# Exocyst complex component 5 (sec-10) in Caenorhabditis elegans

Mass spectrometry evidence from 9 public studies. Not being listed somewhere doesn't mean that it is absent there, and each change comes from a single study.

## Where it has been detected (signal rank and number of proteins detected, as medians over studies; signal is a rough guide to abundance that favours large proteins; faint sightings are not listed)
- young adult  #2900 of 5400 (1 study)
- whole animal  #3200 of 5500 (2 studies, 3100 to 3300)
- whole organism  #3100 of 5300 (1 study)
- whole body  #3200 of 5300 (4 studies, 1500 to 3900)
- L4 larva  #3800 of 6000 (1 study)

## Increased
- insoluble protein aggregates from Caenorhabditis elegans; day 6 vs day 0, wild type: 2.1x (n=3)
- whole adult C. elegans worms; day 15 vs day 1 of adulthood, wild type: 1.9x (n=4)

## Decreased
- whole adult C. elegans worms; day 5 vs day 1 of adulthood, wild type: 3.9x (n=4)